cheB1 Protein-glutamate methylesterase/protein-glutamine glutaminase of group 1 operon in Pseudomonas putida

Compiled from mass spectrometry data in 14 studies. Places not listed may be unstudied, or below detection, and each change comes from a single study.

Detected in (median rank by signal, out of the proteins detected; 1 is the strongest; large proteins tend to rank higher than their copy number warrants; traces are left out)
* cultured cells | rank 700 of 2000 (13 studies, middle half 570 to 750)

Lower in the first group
* fleQ deletion vs parent strain [engineered Pseudomonas putida KT2440 strain 2162 cells]: 20× (n=4)
* gacA deletion vs parent strain [engineered Pseudomonas putida KT2440 strain 2162 cells]: 2.8× (n=4)
* L-malate added to D-alanine vs D-alanine alone [engineered Pseudomonas putida KT2440 strain grown in M9 minimal medium]: 1.6× (n=3)
* p-coumarate added to D-alanine and L-malate vs D-alanine and L-malate alone [engineered Pseudomonas putida KT2440 strain grown in M9 minimal medium]: 7.7× (n=3)
* isoprenol vs no isoprenol [Pseudomonas putida KT2440 strain HGL0496 cultured in M9 glucose medium]: 1.9× (n=3)
* isoprenol vs no isoprenol [Pseudomonas putida KT2440 strain HGL0500 cultured in M9 glucose medium]: 1.8× (n=3)
* isoprenol vs no isoprenol [Pseudomonas putida KT2440 strain HGL0640 cultured in M9 glucose medium]: 1.5× (n=3)